## SPAC1B2.03c – Putative fatty acid elongase 1 in Schizosaccharomyces pombe

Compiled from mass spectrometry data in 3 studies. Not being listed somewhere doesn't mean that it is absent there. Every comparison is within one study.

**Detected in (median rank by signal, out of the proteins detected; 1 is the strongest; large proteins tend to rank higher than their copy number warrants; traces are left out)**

• cultured cells — no. 1200 of 3000 (2 studies, 770 to 1600)

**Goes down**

• phosphate-free medium for 8 h vs before starvation [Schizosaccharomyces pombe whole-cell lysates]: 1.9x
• phosphate-free medium for 12 h vs before starvation [Schizosaccharomyces pombe whole-cell lysates]: 2.4x
• phosphate-free medium for 24 h vs before starvation [Schizosaccharomyces pombe whole-cell lysates]: 4.1x